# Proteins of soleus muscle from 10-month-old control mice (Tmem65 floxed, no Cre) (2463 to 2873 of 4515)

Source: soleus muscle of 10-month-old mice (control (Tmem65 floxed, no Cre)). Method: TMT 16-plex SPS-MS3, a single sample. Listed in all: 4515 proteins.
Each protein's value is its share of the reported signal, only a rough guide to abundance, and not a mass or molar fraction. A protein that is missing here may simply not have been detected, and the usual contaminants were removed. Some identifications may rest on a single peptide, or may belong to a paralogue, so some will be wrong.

| Rank | Gene | Description | Share (ppm) |
| --- | --- | --- | --- |
| 2463 | Cbfb | Core-binding factor subunit beta | 25 |
| 2464 | Asb10 | Ankyrin repeat and SOCS box protein 10 | 25 |
| 2465 | mt-Nd3 | NADH-ubiquinone oxidoreductase chain 3 | 25 |
| 2466 | Hsd17b12 | Very-long-chain 3-oxoacyl-CoA reductase | 25 |
| 2467 | Cenpe | Centromere-associated protein E | 25 |
| 2468 | Maoa | Amine oxidase [flavin-containing] A | 25 |
| 2469 | Rilp | Rab-interacting lysosomal protein | 25 |
| 2470 | Eif4h | Eukaryotic translation initiation factor 4H | 25 |
| 2471 | Cnmd | Leukocyte cell-derived chemotaxin 1 | 24 |
| 2472 | Acly | ATP-citrate synthase | 24 |
| 2473 | Timp1 | Metalloproteinase inhibitor 1 | 24 |
| 2474 | Parp4 | Protein mono-ADP-ribosyltransferase PARP4 | 24 |
| 2475 | Stub1 | E3 ubiquitin-protein ligase CHIP | 24 |
| 2476 | Snrnp70 | U1 small nuclear ribonucleoprotein 70 kDa | 24 |
| 2477 | Sod3 | Extracellular superoxide dismutase [Cu-Zn] | 24 |
| 2478 | Acsl3 | Fatty acid CoA ligase Acsl3 | 24 |
| 2479 | Ace | Angiotensin-converting enzyme | 24 |
| 2480 | Maip1 | m-AAA protease-interacting protein 1, mitochondrial | 24 |
| 2481 | Fbxw7 | F-box/WD repeat-containing protein 7 | 24 |
| 2482 | Srbd1 | S1 RNA-binding domain-containing protein 1 | 24 |
| 2483 | Lcp1 | Plastin-2 | 24 |
| 2484 | Fkbp7 | Peptidyl-prolyl cis-trans isomerase FKBP7 | 24 |
| 2485 | Flii | Protein flightless-1 homolog | 24 |
| 2486 | Thtpa | Thiamine-triphosphatase | 24 |
| 2487 | Rgl1 | Ral guanine nucleotide dissociation stimulator-like 1 | 24 |
| 2488 | Acsl6 | Long-chain-fatty-acid--CoA ligase 6 | 24 |
| 2489 | U2af2 | Splicing factor U2AF 65 kDa subunit | 24 |
| 2490 | Pex14 | Peroxisomal membrane protein PEX14 | 24 |
| 2491 | Top1 | DNA topoisomerase 1 | 24 |
| 2492 | Ostf1 | Osteoclast-stimulating factor 1 | 24 |
| 2493 | Atr | Serine/threonine-protein kinase ATR | 24 |
| 2494 | Cilp | Cartilage intermediate layer protein 1 | 24 |
| 2495 | Nrip2 | Nuclear receptor-interacting protein 2 | 24 |
| 2496 | Cnpy2 | Protein canopy homolog 2 | 24 |
| 2497 | Abcc10 | ATP-binding cassette sub-family C member 10 | 24 |
| 2498 | Gm94 | Uncharacterized protein C5orf46 homolog | 24 |
| 2499 | Wdr26 | WD repeat-containing protein 26 | 24 |
| 2500 | Scn1b | Sodium channel regulatory subunit beta-1 | 24 |
| 2501 | Dnajc15 | DnaJ homolog subfamily C member 15 | 24 |
| 2502 | Afm | Afamin | 24 |
| 2503 | Epm2aip1 | EPM2A-interacting protein 1 | 24 |
| 2504 | Sec23b | Protein transport protein Sec23B | 24 |
| 2505 | Cdo1 | Cysteine dioxygenase type 1 | 24 |
| 2506 | Ythdf1 | YTH domain-containing family protein 1 | 23 |
| 2507 | Aasdhppt | L-aminoadipate-semialdehyde dehydrogenase-phosphopantetheinyl transferase | 23 |
| 2508 | Pin1 | Peptidyl-prolyl cis-trans isomerase NIMA-interacting 1 | 23 |
| 2509 | Dcps | m7GpppX diphosphatase | 23 |
| 2510 | Pip4p2 | Type 2 phosphatidylinositol 4,5-bisphosphate 4-phosphatase | 23 |
| 2511 | Lzic | Protein LZIC | 23 |
| 2512 | Scaf8 | SR-related and CTD-associated factor 8 | 23 |
| 2513 | Atpaf2 | ATP synthase mitochondrial F1 complex assembly factor 2 | 23 |
| 2514 | Ddx21 | Nucleolar RNA helicase 2 | 23 |
| 2515 | Dnah3 | Dynein axonemal heavy chain 3 | 23 |
| 2516 | Fitm2 | Acyl-coenzyme A diphosphatase FITM2 | 23 |
| 2517 | Ppp3r2 | Calcineurin subunit B type 2 | 23 |
| 2518 | Nnt | NAD(P) transhydrogenase, mitochondrial | 23 |
| 2519 | Asl | Argininosuccinate lyase | 23 |
| 2520 | Snca | Alpha-synuclein | 23 |
| 2521 | Prnp | Major prion protein | 23 |
| 2522 | Tbcel | Tubulin-specific chaperone cofactor E-like protein | 23 |
| 2523 | Mrps6 | Small ribosomal subunit protein bS6m | 23 |
| 2524 | Carm1 | Histone-arginine methyltransferase CARM1 | 23 |
| 2525 | Scamp2 | Secretory carrier-associated membrane protein 2 | 23 |
| 2526 | Enpp4 | Bis(5'-adenosyl)-triphosphatase enpp4 | 23 |
| 2527 | Vps36 | Vacuolar protein-sorting-associated protein 36 | 23 |
| 2528 | Mrps17 | Small ribosomal subunit protein uS17m | 23 |
| 2529 | Uroc1 | Urocanate hydratase | 23 |
| 2530 | Tmx4 | Thioredoxin-related transmembrane protein 4 | 23 |
| 2531 | Pgrmc2 | Membrane-associated progesterone receptor component 2 | 23 |
| 2532 | Sub1 | Activated RNA polymerase II transcriptional coactivator p15 | 23 |
| 2533 | Sult1b1 | Sulfotransferase 1B1 | 23 |
| 2534 | Arf5 | ADP-ribosylation factor 5 | 23 |
| 2535 | Gar1 | H/ACA ribonucleoprotein complex subunit 1 | 23 |
| 2536 | Fbn2 | Fibrillin-2 | 23 |
| 2537 | Ufl1 | E3 UFM1-protein ligase 1 | 23 |
| 2538 | Syce3 | Synaptonemal complex central element protein 3 | 23 |
| 2539 | Col5a1 | Collagen alpha-1(V) chain | 23 |
| 2540 | Map2k2 | Dual specificity mitogen-activated protein kinase kinase 2 | 23 |
| 2541 | Tbc1d8b | TBC1 domain family member 8B | 23 |
| 2542 | Creld2 | Protein disulfide isomerase Creld2 | 23 |
| 2543 | Supt16h | FACT complex subunit SPT16 | 23 |
| 2544 | Kdm2a | Lysine-specific demethylase 2A | 23 |
| 2545 | Nufip2 | FMR1-interacting protein NUFIP2 | 23 |
| 2546 | Cbr3 | Carbonyl reductase [NADPH] 3 | 23 |
| 2547 | Rbm14 | RNA-binding protein 14 | 23 |
| 2548 | Amacr | Alpha-methylacyl-CoA racemase | 23 |
| 2549 | Wdr24 | GATOR2 complex protein WDR24 | 23 |
| 2550 | Ddn | Dendrin | 22 |
| 2551 | Rbm41 | RNA-binding protein 41 | 22 |
| 2552 | Atp6v0d1 | V-type proton ATPase subunit d 1 | 22 |
| 2553 | Uchl5 | Ubiquitin carboxyl-terminal hydrolase isozyme L5 | 22 |
| 2554 | Camk1 | Calcium/calmodulin-dependent protein kinase type 1 | 22 |
| 2555 | Itgb1bp2 | Integrin beta-1-binding protein 2 | 22 |
| 2556 | Dctn5 | Dynactin subunit 5 | 22 |
| 2557 | Cd34 | Hematopoietic progenitor cell antigen CD34 | 22 |
| 2558 | Ucp3 | Putative mitochondrial transporter UCP3 | 22 |
| 2559 | Phyhipl | Phytanoyl-CoA hydroxylase-interacting protein-like | 22 |
| 2560 | Pex19 | Peroxisomal biogenesis factor 19 | 22 |
| 2561 | Snf8 | Vacuolar-sorting protein SNF8 | 22 |
| 2562 | Gpcpd1 | Glycerophosphocholine phosphodiesterase GPCPD1 | 22 |
| 2563 | Dis3l2 | DIS3-like exonuclease 2 | 22 |
| 2564 | Ciao1 | Probable cytosolic iron-sulfur protein assembly protein CIAO1 | 22 |
| 2565 | Anp32b | Acidic leucine-rich nuclear phosphoprotein 32 family member B | 22 |
| 2566 | Ddr1 | Epithelial discoidin domain-containing receptor 1 | 22 |
| 2567 | Psme3 | Proteasome activator complex subunit 3 | 22 |
| 2568 | Arhgef2 | Rho guanine nucleotide exchange factor 2 | 22 |
| 2569 | Smarca2 | SWI/SNF-related matrix-associated actin-dependent regulator of chromatin subfamily A member 2 | 22 |
| 2570 | Nudcd2 | NudC domain-containing protein 2 | 22 |
| 2571 | Rbm12 | RNA-binding protein 12 | 22 |
| 2572 | Greb1l | GREB1-like protein | 22 |
| 2573 | Cpz | Carboxypeptidase Z | 22 |
| 2574 | Alkbh3 | Alpha-ketoglutarate-dependent dioxygenase alkB homolog 3 | 22 |
| 2575 | Tnpo1 | Transportin-1 | 22 |
| 2576 | Uqcr10 | Cytochrome b-c1 complex subunit 9 | 22 |
| 2577 | Supt5h | Transcription elongation factor SPT5 | 22 |
| 2578 | Mrps18a | Large ribosomal subunit protein mL66 | 22 |
| 2579 | Hsdl1 | Inactive hydroxysteroid dehydrogenase-like protein 1 | 22 |
| 2580 | Catspere | Cation channel sperm-associated auxiliary subunit epsilon | 22 |
| 2581 | Atm | Serine-protein kinase ATM | 22 |
| 2582 | F8 | Coagulation factor VIII | 22 |
| 2583 | Timm23 | Mitochondrial import inner membrane translocase subunit Tim23 | 22 |
| 2584 | Fndc3b | Fibronectin type III domain-containing protein 3B | 22 |
| 2585 | Znf318 | Zinc finger protein 318 | 22 |
| 2586 | Cdkn2d | Cyclin-dependent kinase 4 inhibitor D | 22 |
| 2587 | Ccdc73 | Coiled-coil domain-containing protein 73 | 21 |
| 2588 | Ncapd3 | Condensin-2 complex subunit D3 | 21 |
| 2589 | Dctn6 | Dynactin subunit 6 | 21 |
| 2590 | Tmem191 | Transmembrane protein 191 | 21 |
| 2591 | Inpp4b | Type II inositol 3,4-bisphosphate 4-phosphatase | 21 |
| 2592 | Pon3 | Serum paraoxonase/lactonase 3 | 21 |
| 2593 | Nrxn2 | Neurexin-2 | 21 |
| 2594 | Mrpl54 | Large ribosomal subunit protein mL54 | 21 |
| 2595 | Slc8a3 | Sodium/calcium exchanger 3 | 21 |
| 2596 | Cdca5 | Sororin | 21 |
| 2597 | Mrps21 | Small ribosomal subunit protein bS21m | 21 |
| 2598 | Trmo | tRNA (adenine(37)-N6)-methyltransferase | 21 |
| 2599 | Dhx15 | ATP-dependent RNA helicase DHX15 | 21 |
| 2600 | Eif6 | Eukaryotic translation initiation factor 6 | 21 |
| 2601 | Jchain | Immunoglobulin J chain | 21 |
| 2602 | Pecr | Peroxisomal trans-2-enoyl-CoA reductase | 21 |
| 2603 | Mettl26 | Methyltransferase-like 26 | 21 |
| 2604 | Slc16a3 | Monocarboxylate transporter 4 | 21 |
| 2605 | Map4k5 | Mitogen-activated protein kinase kinase kinase kinase 5 | 21 |
| 2606 | Cfap299 | Cilia- and flagella-associated protein 299 | 21 |
| 2607 | P3h1 | Prolyl 3-hydroxylase 1 | 21 |
| 2608 | Tlr11 | Toll-like receptor 11 | 21 |
| 2609 | Cnn3 | Calponin-3 | 21 |
| 2610 | Tnk2 | Activated CDC42 kinase 1 | 21 |
| 2611 | Dennd4c | DENN domain-containing protein 4C | 21 |
| 2612 | Popdc1 | Popeye domain-containing protein 1 | 21 |
| 2613 | Dusp23 | Dual specificity protein phosphatase 23 | 21 |
| 2614 | Zdhhc23 | Palmitoyltransferase ZDHHC23 | 21 |
| 2615 | Safb2 | Scaffold attachment factor B2 | 21 |
| 2616 | Cep250 | Centrosome-associated protein CEP250 | 21 |
| 2617 | Tcof1 | Treacle protein | 21 |
| 2618 | Vwa3a | von Willebrand factor A domain-containing protein 3A | 21 |
| 2619 | Bahcc1 | BAH and coiled-coil domain-containing protein 1 | 21 |
| 2620 | Rap1a | Ras-related protein Rap-1A | 21 |
| 2621 | Ccdc15 | Coiled-coil domain-containing protein 15 | 21 |
| 2622 | Bola2 | BolA-like protein 2 | 21 |
| 2623 | Snx1 | Sorting nexin-1 | 21 |
| 2624 | Epb42 | Protein 4.2 | 21 |
| 2625 | Ly6c1 | Lymphocyte antigen 6C1 | 21 |
| 2626 | Kifbp | KIF-binding protein | 21 |
| 2627 | Pdxk | Pyridoxal kinase | 20 |
| 2628 | Micu2 | Calcium uptake protein 2, mitochondrial | 20 |
| 2629 | Polr3d | DNA-directed RNA polymerase III subunit RPC4 | 20 |
| 2630 | Xpo7 | Exportin-7 | 20 |
| 2631 | Skt | Sickle tail protein | 20 |
| 2632 | Cygb | Cytoglobin | 20 |
| 2633 | Golph3 | Golgi phosphoprotein 3 | 20 |
| 2634 | Lgmn | Legumain | 20 |
| 2635 | Fkbp2 | Peptidyl-prolyl cis-trans isomerase FKBP2 | 20 |
| 2636 | Ofd1 | Centriole and centriolar satellite protein OFD1 | 20 |
| 2637 | Uqcc6 | Ubiquinol-cytochrome c reductase complex assembly factor 6 | 20 |
| 2638 | Gnl1 | Guanine nucleotide-binding protein-like 1 | 20 |
| 2639 | Pnkp | Bifunctional polynucleotide phosphatase/kinase | 20 |
| 2640 | Phtf1 | Protein PHTF1 | 20 |
| 2641 | Rin3 | Ras and Rab interactor 3 | 20 |
| 2642 | Tmed9 | Transmembrane emp24 domain-containing protein 9 | 20 |
| 2643 | Cds2 | Phosphatidate cytidylyltransferase 2 | 20 |
| 2644 | Agt | Angiotensinogen | 20 |
| 2645 | Stau2 | Double-stranded RNA-binding protein Staufen homolog 2 | 20 |
| 2646 | Stk36 | Serine/threonine-protein kinase 36 | 20 |
| 2647 | Nup62 | Nuclear pore glycoprotein p62 | 20 |
| 2648 | Dazap1 | DAZ-associated protein 1 | 20 |
| 2649 | Ctps1 | CTP synthase 1 | 20 |
| 2650 | Rnaseh2a | Ribonuclease H2 subunit A | 20 |
| 2651 | Coasy | Bifunctional coenzyme A synthase | 20 |
| 2652 | Gtf3c1 | General transcription factor 3C polypeptide 1 | 20 |
| 2653 | Ighv1-84 | Immunoglobulin heavy variable 1-84 | 20 |
| 2654 | Tlr13 | Toll-like receptor 13 | 20 |
| 2655 | Sgcz | Zeta-sarcoglycan | 20 |
| 2656 | Rbbp9 | Serine hydrolase RBBP9 | 20 |
| 2657 | Osbpl9 | Oxysterol-binding protein-related protein 9 | 20 |
| 2658 | Lsm12 | Protein LSM12 | 20 |
| 2659 | Papln | Papilin | 20 |
| 2660 | Acaca | Acetyl-CoA carboxylase 1 | 20 |
| 2661 | Puf60 | Poly(U)-binding-splicing factor PUF60 | 20 |
| 2662 | Nav1 | Neuron navigator 1 | 20 |
| 2663 | Sbf1 | Myotubularin-related protein 5 | 20 |
| 2664 | Exoc7 | Exocyst complex component 7 | 20 |
| 2665 | Vps28 | Vacuolar protein sorting-associated protein 28 homolog | 20 |
| 2666 | Pin4 | Peptidyl-prolyl cis-trans isomerase NIMA-interacting 4 | 20 |
| 2667 | Cfap74 | Cilia- and flagella-associated protein 74 | 19 |
| 2668 | Sgsm2 | Small G protein signaling modulator 2 | 19 |
| 2669 | Rbbp7 | Histone-binding protein RBBP7 | 19 |
| 2670 | Pafah1b2 | Platelet-activating factor acetylhydrolase IB subunit alpha2 | 19 |
| 2671 | Hnrnpul1 | Heterogeneous nuclear ribonucleoprotein U-like protein 1 | 19 |
| 2672 | Adi1 | Acireductone dioxygenase | 19 |
| 2673 | Ccdc9 | Coiled-coil domain-containing protein 9 | 19 |
| 2674 | Atp2b4 | Plasma membrane calcium-transporting ATPase 4 | 19 |
| 2675 | Psma8 | Proteasome subunit alpha type-8 | 19 |
| 2676 | Ctnnb1 | Catenin beta-1 | 19 |
| 2677 | Dlgap2 | Disks large-associated protein 2 | 19 |
| 2678 | Cnbp | CCHC-type zinc finger nucleic acid binding protein | 19 |
| 2679 | Asb2 | Ankyrin repeat and SOCS box protein 2 | 19 |
| 2680 | Nsun2 | RNA cytosine C(5)-methyltransferase NSUN2 | 19 |
| 2681 | Ccar2 | Cell cycle and apoptosis regulator protein 2 | 19 |
| 2682 | Abca5 | Cholesterol transporter ABCA5 | 19 |
| 2683 | Ciart | Circadian-associated transcriptional repressor | 19 |
| 2684 | Nrcam | Neuronal cell adhesion molecule | 19 |
| 2685 | Dennd4b | DENN domain-containing protein 4B | 19 |
| 2686 | Rhot1 | Mitochondrial Rho GTPase 1 | 19 |
| 2687 | Clec11a | C-type lectin domain family 11 member A | 19 |
| 2688 | Uap1l1 | UDP-N-acetylhexosamine pyrophosphorylase-like protein 1 | 19 |
| 2689 | Rexo1 | RNA exonuclease 1 homolog | 19 |
| 2690 | Vps9d1 | VPS9 domain-containing protein 1 | 19 |
| 2691 | Wwp2 | NEDD4-like E3 ubiquitin-protein ligase WWP2 | 19 |
| 2692 | Hectd3 | E3 ubiquitin-protein ligase HECTD3 | 19 |
| 2693 | Hmgn3 | High mobility group nucleosome-binding domain-containing protein 3 | 19 |
| 2694 | Tmem88 | Transmembrane protein 88 | 19 |
| 2695 | Rif1 | Telomere-associated protein RIF1 | 19 |
| 2696 | Slc25a46 | Mitochondrial outer membrane protein SLC25A46 | 19 |
| 2697 | Hspa1l | Heat shock 70 kDa protein 1-like | 19 |
| 2698 | Ppp1r2 | Protein phosphatase inhibitor 2 | 19 |
| 2699 | Tdrd3 | Tudor domain-containing protein 3 | 19 |
| 2700 | Sytl5 | Synaptotagmin-like protein 5 | 19 |
| 2701 | Isg15 | Ubiquitin-like protein ISG15 | 19 |
| 2702 | Ncoa7 | Nuclear receptor coactivator 7 | 19 |
| 2703 | P01843 | Ig lambda-1 chain C region | 19 |
| 2704 | Mlxipl | Carbohydrate-responsive element-binding protein | 19 |
| 2705 | Klra6 | Killer cell lectin-like receptor 6 | 18 |
| 2706 | Bcl6 | B-cell lymphoma 6 protein homolog | 18 |
| 2707 | Cep162 | Centrosomal protein of 162 kDa | 18 |
| 2708 | Nadk2 | NAD kinase 2, mitochondrial | 18 |
| 2709 | Fhl2 | Four and a half LIM domains protein 2 | 18 |
| 2710 | Ggn | Gametogenetin | 18 |
| 2711 | Fbln1 | Fibulin-1 | 18 |
| 2712 | Trappc4 | Trafficking protein particle complex subunit 4 | 18 |
| 2713 | Cox15 | Heme A synthase COX15 | 18 |
| 2714 | Tm9sf3 | Transmembrane 9 superfamily member 3 | 18 |
| 2715 | Lnpep | Leucyl-cystinyl aminopeptidase | 18 |
| 2716 | Kif20b | Kinesin-like protein KIF20B | 18 |
| 2717 | Thbs2 | Thrombospondin-2 | 18 |
| 2718 | Kank2 | KN motif and ankyrin repeat domain-containing protein 2 | 18 |
| 2719 | Slc27a4 | Long-chain fatty acid transport protein 4 | 18 |
| 2720 | Zmpste24 | CAAX prenyl protease 1 homolog | 18 |
| 2721 | Khdrbs1 | KH domain-containing, RNA-binding, signal transduction-associated protein 1 | 18 |
| 2722 | Bpnt2 | Golgi-resident adenosine 3',5'-bisphosphate 3'-phosphatase | 18 |
| 2723 | Spag17 | Sperm-associated antigen 17 | 18 |
| 2724 | Ghdc | GH3 domain-containing protein | 18 |
| 2725 | Zswim4 | Zinc finger SWIM domain-containing protein 4 | 18 |
| 2726 | Mrps2 | Small ribosomal subunit protein uS2m | 18 |
| 2727 | Rcn3 | Reticulocalbin-3 | 18 |
| 2728 | Prokr2 | Prokineticin receptor 2 | 18 |
| 2729 | Adpgk | ADP-dependent glucokinase | 18 |
| 2730 | Mycbp2 | E3 ubiquitin-protein ligase MYCBP2 | 18 |
| 2731 | Rasip1 | Ras-interacting protein 1 | 18 |
| 2732 | Chchd1 | Small ribosomal subunit protein mS37 | 18 |
| 2733 | Slc20a2 | Sodium-dependent phosphate transporter 2 | 18 |
| 2734 | Plcg1 | 1-phosphatidylinositol 4,5-bisphosphate phosphodiesterase gamma-1 | 18 |
| 2735 | Guf1 | Translation factor Guf1, mitochondrial | 18 |
| 2736 | Btf3l4 | Transcription factor BTF3 homolog 4 | 18 |
| 2737 | Kcnk2 | Potassium channel subfamily K member 2 | 18 |
| 2738 | Ano10 | Anoctamin-10 | 18 |
| 2739 | C1qbp | Complement component 1 Q subcomponent-binding protein, mitochondrial | 18 |
| 2740 | Uckl1 | Uridine-cytidine kinase-like 1 | 18 |
| 2741 | Epm2a | Laforin | 18 |
| 2742 | Itih2 | Inter-alpha-trypsin inhibitor heavy chain H2 | 18 |
| 2743 | Stx18 | Syntaxin-18 | 18 |
| 2744 | Fau | Ubiquitin-like FUBI-ribosomal protein eS30 fusion protein | 18 |
| 2745 | Ngly1 | Peptide-N(4)-(N-acetyl-beta-glucosaminyl)asparagine amidase | 18 |
| 2746 | Dnajc30 | DnaJ homolog subfamily C member 30, mitochondrial | 18 |
| 2747 | Clic4 | Chloride intracellular channel protein 4 | 18 |
| 2748 | Dpp4 | Dipeptidyl peptidase 4 | 18 |
| 2749 | Cdca8 | Borealin | 18 |
| 2750 | Ctsl | Procathepsin L | 18 |
| 2751 | Fbln2 | Fibulin-2 | 18 |
| 2752 | Lxn | Latexin | 18 |
| 2753 | Tmem126b | Complex I assembly factor TMEM126B, mitochondrial | 18 |
| 2754 | Mrpl9 | Large ribosomal subunit protein bL9m | 17 |
| 2755 | Rps29 | Small ribosomal subunit protein uS14 | 17 |
| 2756 | Rrp1 | Ribosomal RNA processing protein 1 homolog A | 17 |
| 2757 | Eif4enif1 | Eukaryotic translation initiation factor 4E transporter | 17 |
| 2758 | Ptbp3 | Polypyrimidine tract-binding protein 3 | 17 |
| 2759 | Gba1 | Lysosomal acid glucosylceramidase | 17 |
| 2760 | Pycr3 | Pyrroline-5-carboxylate reductase 3 | 17 |
| 2761 | Prpf40a | Pre-mRNA-processing factor 40 homolog A | 17 |
| 2762 | Paip1 | Polyadenylate-binding protein-interacting protein 1 | 17 |
| 2763 | Ube2d2 | Ubiquitin-conjugating enzyme E2 D2 | 17 |
| 2764 | Luc7l3 | Luc7-like protein 3 | 17 |
| 2765 | Sema4d | Semaphorin-4D | 17 |
| 2766 | Mucl3 | Mucin-like protein 3 | 17 |
| 2767 | Noa1 | Nitric oxide-associated protein 1 | 17 |
| 2768 | Kptn | KICSTOR complex protein kaptin | 17 |
| 2769 | Mettl18 | Histidine protein methyltransferase 1 homolog | 17 |
| 2770 | Mrps25 | Small ribosomal subunit protein mS25 | 17 |
| 2771 | Stat1 | Signal transducer and activator of transcription 1 | 17 |
| 2772 | Npat | Protein NPAT | 17 |
| 2773 | Coro7 | Coronin-7 | 17 |
| 2774 | Nup43 | Nucleoporin Nup43 | 17 |
| 2775 | Sycp3 | Synaptonemal complex protein 3 | 17 |
| 2776 | Ube2h | Ubiquitin-conjugating enzyme E2 H | 17 |
| 2777 | Ccdc127 | Coiled-coil domain-containing protein 127 | 17 |
| 2778 | Egln1 | Egl nine homolog 1 | 17 |
| 2779 | Pon2 | Serum paraoxonase/arylesterase 2 | 17 |
| 2780 | Ftl1 | Ferritin light chain 1 | 17 |
| 2781 | Pet100 | Protein PET100 homolog, mitochondrial | 17 |
| 2782 | Ccni | Cyclin-I | 17 |
| 2783 | Ctnnd2 | Catenin delta-2 | 17 |
| 2784 | Ptpn23 | Tyrosine-protein phosphatase non-receptor type 23 | 17 |
| 2785 | Eif2b5 | Translation initiation factor eIF2B subunit epsilon | 17 |
| 2786 | Gnai2 | Guanine nucleotide-binding protein G(i) subunit alpha-2 | 17 |
| 2787 | Arpin | Arpin | 17 |
| 2788 | Mapda | N6-Methyl-AMP deaminase | 17 |
| 2789 | Dhrs1 | Dehydrogenase/reductase SDR family member 1 | 17 |
| 2790 | Eif3m | Eukaryotic translation initiation factor 3 subunit M | 17 |
| 2791 | Trir | Telomerase RNA component interacting RNase | 17 |
| 2792 | Afg1l | AFG1-like ATPase | 17 |
| 2793 | Nudt13 | NAD(P)H pyrophosphatase NUDT13, mitochondrial | 17 |
| 2794 | Pik3ca | Phosphatidylinositol 4,5-bisphosphate 3-kinase catalytic subunit alpha isoform | 17 |
| 2795 | Rab5b | Ras-related protein Rab-5B | 17 |
| 2796 | Lyrm7 | Complex III assembly factor LYRM7 | 17 |
| 2797 | Lpgat1 | Acyl-CoA:lysophosphatidylglycerol acyltransferase 1 | 17 |
| 2798 | Trappc6b | Trafficking protein particle complex subunit 6B | 17 |
| 2799 | Xrn2 | 5'-3' exoribonuclease 2 | 17 |
| 2800 | Srrm2 | Serine/arginine repetitive matrix protein 2 | 17 |
| 2801 | Eif1ax | Eukaryotic translation initiation factor 1A, X-chromosomal | 17 |
| 2802 | Snrpa1 | U2 small nuclear ribonucleoprotein A' | 17 |
| 2803 | Ik | Protein Red | 17 |
| 2804 | Prss36 | Polyserase-2 | 17 |
| 2805 | Golga2 | Golgin subfamily A member 2 | 17 |
| 2806 | Itpr3 | Inositol 1,4,5-trisphosphate-gated calcium channel ITPR3 | 17 |
| 2807 | Pwp1 | Periodic tryptophan protein 1 homolog | 16 |
| 2808 | Atp6v1d | V-type proton ATPase subunit D | 16 |
| 2809 | Serhl | Serine hydrolase-like protein | 16 |
| 2810 | Tulp1 | Tubby-related protein 1 | 16 |
| 2811 | Slc2a4 | Solute carrier family 2, facilitated glucose transporter member 4 | 16 |
| 2812 | Trmt10c | tRNA methyltransferase 10 homolog C | 16 |
| 2813 | Hprt1 | Hypoxanthine-guanine phosphoribosyltransferase | 16 |
| 2814 | Engase | Cytosolic endo-beta-N-acetylglucosaminidase | 16 |
| 2815 | Ttc27 | Tetratricopeptide repeat protein 27 | 16 |
| 2816 | Alms1 | Centrosome-associated protein ALMS1 | 16 |
| 2817 | Snap29 | Synaptosomal-associated protein 29 | 16 |
| 2818 | Map1s | Microtubule-associated protein 1S | 16 |
| 2819 | Lgalsl | Galectin-related protein | 16 |
| 2820 | Plch1 | 1-phosphatidylinositol 4,5-bisphosphate phosphodiesterase eta-1 | 16 |
| 2821 | Cdipt | CDP-diacylglycerol--inositol 3-phosphatidyltransferase | 16 |
| 2822 | Tapt1 | Transmembrane anterior posterior transformation protein 1 | 16 |
| 2823 | Nucb1 | Nucleobindin-1 | 16 |
| 2824 | Ddo | D-aspartate oxidase | 16 |
| 2825 | Arap2 | Arf-GAP with Rho-GAP domain, ANK repeat and PH domain-containing protein 2 | 16 |
| 2826 | Mrpl10 | Large ribosomal subunit protein uL10m | 16 |
| 2827 | Tango2 | Transport and Golgi organization 2 homolog | 16 |
| 2828 | Mrps18b | Small ribosomal subunit protein mS40 | 16 |
| 2829 | Usp10 | Ubiquitin carboxyl-terminal hydrolase 10 | 16 |
| 2830 | Flt4 | Vascular endothelial growth factor receptor 3 | 16 |
| 2831 | Ccdc93 | Coiled-coil domain-containing protein 93 | 16 |
| 2832 | Wdfy3 | WD repeat and FYVE domain-containing protein 3 | 16 |
| 2833 | Aifm2 | Ferroptosis suppressor protein 1 | 16 |
| 2834 | Pym1 | Partner of Y14 and mago | 16 |
| 2835 | Abcg3 | ATP-binding cassette sub-family G member 3 | 16 |
| 2836 | Tubgcp3 | Gamma-tubulin complex component 3 | 16 |
| 2837 | Fto | Alpha-ketoglutarate-dependent dioxygenase FTO | 16 |
| 2838 | Fbxo21 | F-box only protein 21 | 16 |
| 2839 | Acy3 | N-acyl-aromatic-L-amino acid amidohydrolase (carboxylate-forming) | 16 |
| 2840 | Polr2b | DNA-directed RNA polymerase II subunit RPB2 | 16 |
| 2841 | Fgfrl1 | Fibroblast growth factor receptor-like 1 | 16 |
| 2842 | Wbp2 | WW domain-binding protein 2 | 16 |
| 2843 | Glyr1 | Cytokine-like nuclear factor N-PAC | 16 |
| 2844 | Srpk1 | SRSF protein kinase 1 | 16 |
| 2845 | Lctl | Lactase-like protein | 16 |
| 2846 | Orai1 | Calcium release-activated calcium channel protein 1 | 16 |
| 2847 | Ergic1 | Endoplasmic reticulum-Golgi intermediate compartment protein 1 | 16 |
| 2848 | Ndufaf5 | Arginine-hydroxylase NDUFAF5, mitochondrial | 16 |
| 2849 | Abca3 | Phospholipid-transporting ATPase ABCA3 | 16 |
| 2850 | Klb | Beta-klotho | 16 |
| 2851 | Cdc16 | Cell division cycle protein 16 homolog | 16 |
| 2852 | Wdr18 | WD repeat-containing protein 18 | 16 |
| 2853 | Mms22l | Protein MMS22-like | 16 |
| 2854 | Prpf3 | U4/U6 small nuclear ribonucleoprotein Prp3 | 16 |
| 2855 | Ilf2 | Interleukin enhancer-binding factor 2 | 16 |
| 2856 | Tp53bp1 | TP53-binding protein 1 | 16 |
| 2857 | Steap4 | Metalloreductase STEAP4 | 16 |
| 2858 | Cth | Cystathionine gamma-lyase | 16 |
| 2859 | Setd7 | Histone-lysine N-methyltransferase SETD7 | 16 |
| 2860 | Nup214 | Nuclear pore complex protein Nup214 | 16 |
| 2861 | Mrpl16 | Large ribosomal subunit protein uL16m | 16 |
| 2862 | mt-Co3 | Cytochrome c oxidase subunit 3 | 16 |
| 2863 | Adprs | ADP-ribosylhydrolase ARH3 | 16 |
| 2864 | Qrsl1 | Glutamyl-tRNA(Gln) amidotransferase subunit A, mitochondrial | 16 |
| 2865 | Arid5a | AT-rich interactive domain-containing protein 5A | 16 |
| 2866 | Slain2 | SLAIN motif-containing protein 2 | 16 |
| 2867 | Ccdc43 | Coiled-coil domain-containing protein 43 | 16 |
| 2868 | Csnk1a1 | Casein kinase I isoform alpha | 16 |
| 2869 | Smap | Small acidic protein | 16 |
| 2870 | Galk2 | N-acetylgalactosamine kinase | 16 |
| 2871 | Ildr2 | Immunoglobulin-like domain-containing receptor 2 | 16 |
| 2872 | Bsdc1 | BSD domain-containing protein 1 | 16 |
| 2873 | C2cd2 | C2 domain-containing protein 2 | 16 |